Arabidopsis thaliana OSCA1.8 (Hyperosmolality-gated Ca2+ permeable channel 1.8)

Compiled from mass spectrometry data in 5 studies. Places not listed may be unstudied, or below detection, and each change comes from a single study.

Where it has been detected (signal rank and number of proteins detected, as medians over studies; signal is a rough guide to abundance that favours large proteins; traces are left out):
- root: no. 4300 of 7100 (2 studies, 3400 to 5200)

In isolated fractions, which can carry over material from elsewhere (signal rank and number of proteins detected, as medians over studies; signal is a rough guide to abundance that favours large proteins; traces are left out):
- cultured cells, clathrin-coated vesicles: no. 390 of 3400 (1 study)

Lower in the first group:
- Arabidopsis thaliana plants; nitrogen starvation vs control with nitrogen, in atg7 knockout: 2.5× (n=4)

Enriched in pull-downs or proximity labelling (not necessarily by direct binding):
- streptavidin pull-downs from roots of Arabidopsis thaliana seedlings fed biotin; CASP1-TurboID vs cytosolic TurboID: quantified only in CASP1-TurboID (n=3)
- streptavidin pull-downs from roots of Arabidopsis thaliana seedlings fed biotin; CASP1-TurboID vs plasma membrane TurboID (SYP122): quantified only in CASP1-TurboID (n=3)